putative proteasome subunit alpha type 5-2 (TGGT1_249590), Toxoplasma gondii

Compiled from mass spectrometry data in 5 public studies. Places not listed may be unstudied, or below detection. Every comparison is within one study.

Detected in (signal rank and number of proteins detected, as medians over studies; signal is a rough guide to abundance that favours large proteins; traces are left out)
* cultured cells [#430 of 2600 (1 study)]
* tachyzoites [#640 of 4400 (3 studies, 330 to 690)]

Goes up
* Toxoplasma gondii infection vs uninfected [cultured human cells]: quantified only in infected (n=6)